Title: Mouse liver polar metabolites at ZT23 after three weeks of daytime versus nighttime restricted feeding (HILIC positive mode)

Male C57BL/6 mice, which normally eat in the dark, had food available only during the light phase (ZT0-12) or only during the dark phase (ZT12-24) for three weeks. Livers were taken at ZT23, one hour before lights on. At that point the night-fed mice are at the end of their feeding window, while the day-fed mice have been without food for about eleven hours. The study asks how feeding time affects the hexosamine biosynthetic pathway, which makes UDP-GlcNAc, the sugar donor for protein O-GlcNAcylation.

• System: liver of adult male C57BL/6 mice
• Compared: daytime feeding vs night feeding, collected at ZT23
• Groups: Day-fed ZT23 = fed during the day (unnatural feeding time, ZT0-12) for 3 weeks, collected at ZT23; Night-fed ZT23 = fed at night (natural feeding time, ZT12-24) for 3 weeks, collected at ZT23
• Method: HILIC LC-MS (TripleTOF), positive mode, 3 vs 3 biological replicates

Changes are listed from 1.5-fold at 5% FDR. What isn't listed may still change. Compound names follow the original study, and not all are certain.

Of 90 compounds compared, 14 were higher and 15 lower in “Day-fed ZT23” than in “Night-fed ZT23”.

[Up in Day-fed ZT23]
• CAR 4:0	20x
• NAD+	12x
• CAR 2:0	12x
• S-Adenosylmethionine	6.6x
• Glycerophosphocholine	6.6x
• 5'-Methylthioadenosine	3.6x
• 8-Oxo-2'-deoxyadenosine	3x
• Guanidinopropionic acid	2.9x
• CAR 5:0	2.5x
• 1-Methyladenosine	2.1x
• 3-Methylhistidine	2x
• AMP	1.9x
• Adenine	1.9x
• Creatine	1.6x

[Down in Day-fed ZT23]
• Daidzein	9.6x
• Coenzyme Q9	5.5x
• Hypotaurine	4.3x
• Cer 18:1;O2/24:1	3.6x
• TMAO	3.3x
• 4-Aminobenzoic acid	3.2x
• DG 18:2_18:2	3x
• N-Monomethylarginine	2.5x
• Thiamine	2.5x
• Methionine	1.8x
• Proline	1.8x
• Ornithine	1.7x
• S-Adenosylhomocysteine	1.7x
• Dimethylarginine	1.7x
• Serine	1.6x

Short-chain acylcarnitines, especially butyrylcarnitine and acetylcarnitine, are much higher in the day-fed livers, which fits fatty-acid oxidation during a fast. Daidzein, a soy isoflavone that comes from the chow, is lower, consistent with no recent eating. S-adenosylmethionine and methylthioadenosine are higher while methionine and S-adenosylhomocysteine are lower, which points to a shift in one-carbon metabolism between the two feeding states.